Title: UGT74C1, UDP-glycosyltransferase 74C1 in Arabidopsis thaliana

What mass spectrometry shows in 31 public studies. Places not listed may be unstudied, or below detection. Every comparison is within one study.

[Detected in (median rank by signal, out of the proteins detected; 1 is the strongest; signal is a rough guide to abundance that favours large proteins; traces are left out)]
- whole plant: #1600 of 4600 (5 studies, 1000 to 2500)
- root: #1800 of 4800 (3 studies, 930 to 2500)
- seedling: #2000 of 5000 (10 studies, middle half 1700 to 2100)
- shoot: #1900 of 4400 (5 studies, 1100 to 2200)
- leaf: #1600 of 3200 (5 studies, 1100 to 2100)
- leaf epidermis: #2100 of 3700 (1 study)
- rosette: #2600 of 3800 (3 studies, 1200 to 2700)

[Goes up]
- whole seedlings of Arabidopsis thaliana Col-0 grown 3 days in the dark; 72 h white light vs 0 h (etiolated): 15-fold (n=3)
- whole seedlings of Arabidopsis thaliana Col-0 grown 3 days in the dark; 96 h white light vs 0 h (etiolated): 37-fold (n=3)

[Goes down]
- seedlings of Arabidopsis thaliana Col-0; 150 mM NaCl for 2 days vs untreated, in Col-0: 1.9-fold (n=3)
- 6-day-old Arabidopsis thaliana Col-0 seedlings; lincomycin vs untreated, in Col-0: 2.3-fold (n=3)
- 6-day-old Arabidopsis thaliana gun1-102 mutant seedlings; lincomycin vs untreated, in gun1-102 mutant: 3.3-fold (n=3)

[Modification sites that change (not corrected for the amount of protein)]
- K264 ubiquitination (K-ε-GG) (Q9SKC1): 10-day-old Arabidopsis thaliana seedlings; dexamethasone (10 µM, 6 h, VND7 induction) vs mock, in VND7-VP16-GR line: quantified only in VND7 mock (n=4)